== Slc34a1, Sodium-dependent phosphate transport protein 2A, Mus musculus ==

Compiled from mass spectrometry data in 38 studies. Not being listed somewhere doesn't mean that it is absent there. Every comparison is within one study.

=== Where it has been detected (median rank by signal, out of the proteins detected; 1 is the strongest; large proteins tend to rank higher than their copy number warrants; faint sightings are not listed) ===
kidney tubules: rank 560 of 6100 (2 studies, 530 to 580)
glomerulus: rank 720 of 4100 (4 studies, 440 to 1600)
kidney: rank 820 of 4600 (27 studies, middle half 690 to 1200)
urine: rank 630 of 1200 (2 studies, 290 to 970)
kidney glomerulus: rank 4000 of 8800 (1 study)

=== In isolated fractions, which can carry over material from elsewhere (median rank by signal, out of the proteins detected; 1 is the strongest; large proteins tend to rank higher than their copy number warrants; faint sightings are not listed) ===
kidney, integral membranes: rank 190 of 1700 (1 study)
kidney, nuclear extract: rank 1400 of 7200 (1 study)
lung, nuclear extract: rank 1400 of 7400 (1 study)

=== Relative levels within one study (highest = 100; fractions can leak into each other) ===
kidney 100, brain 9, liver 8
kidney 100
kidney 100, liver 16, brain 11

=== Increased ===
kidney of C57BL/6J mice; 4 weeks vs 1 week of age: 3.5× (n=10)

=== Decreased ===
kidney of adult mice; unilateral ureteral obstruction vs sham operation: 58× (n=5)
kidney of adult male C57Bl6 mice; 30% caloric restriction vs ad libitum feeding, both with vehicle: 1.6× (n=5)
kidney of adult male C57BL/6 mice; sepsis-associated acute kidney injury vs sepsis without kidney injury, both 24 h after LPS: 2× (n=6)
kidney of male mice; ischemia-reperfusion injury vs sham, both on control diet: 2.8× (n=3)
kidney of mice with hepatocyte-specific Uox deletion and control mice; liver-specific Uox knockout vs control: 1.5× (n=6)

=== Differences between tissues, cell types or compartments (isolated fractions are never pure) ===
Mus musculus; kidney vs brain: 11× higher (n=2)
Mus musculus; kidney vs brain: 9.2× higher (n=2)
Mus musculus nuclear extract; kidney vs liver, ZT4: quantified only in Kidney ZT4 (n=3)
Mus musculus nuclear extract; kidney vs liver, ZT7: quantified only in Kidney ZT7 (n=3)
Mus musculus; liver vs brain: 1.4× higher (n=2)
Mus musculus; lung vs kidney: quantified only in kidney (n=3)
Mus musculus nuclear extract; lung vs liver, ZT7: quantified only in Lung ZT7 (n=3)